Mus musculus Usp43 (Ubiquitin carboxyl-terminal hydrolase 43) [Q8BUM9]

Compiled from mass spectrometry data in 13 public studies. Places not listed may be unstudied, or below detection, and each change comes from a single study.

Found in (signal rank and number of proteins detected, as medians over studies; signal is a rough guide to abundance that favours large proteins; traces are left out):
intestinal crypts  rank 1700 of 4100 (1 study)
colon epithelial cells  rank 2800 of 7300 (2 studies, 2600 to 3100)
colon epithelium (Mus musculus with Citrobacter rodentium)  rank 2800 of 6300 (1 study)
cerebral cortex  rank 4700 of 8600 (1 study)
cortical neurons  rank 4800 of 8600 (1 study)
colon  rank 6200 of 9400 (2 studies, 5800 to 6500)
primary neurons  rank 6200 of 9200 (1 study)

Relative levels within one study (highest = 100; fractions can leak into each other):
fractions of 4T1 cells: small extracellular vesicles 100, blebbisomes 62, large extracellular vesicles 39, motile vesicles 32, down to 2800 g pellet 23

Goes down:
oocyte-like cells (mini-oocytes) induced in culture from mouse embryonic stem cells vs fully grown oocytes collected from ovaries of mice | 8F mini-oocytes (day 21) vs in vivo fully grown oocytes | quantified only in In vivo oocytes (n=3)

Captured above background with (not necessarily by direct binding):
streptavidin pull-downs from biotin-labelled mouse IMCD3 cells | cilia-targeted BioID2 vs BioID2 alone, both wild type | 2.1× (n=6, technical repeats)

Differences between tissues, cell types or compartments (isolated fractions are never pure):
extracellular vesicles from mouse 4T1 breast cancer cells | MoVes vs small EVs | 2.8× lower (n=3)

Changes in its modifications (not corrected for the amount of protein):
S829 phosphorylation (Q8BUM9): cortex of 4-6 week-old mice | TrkC D240A;D242A knock-in vs wild type | 1.5× higher (n=4)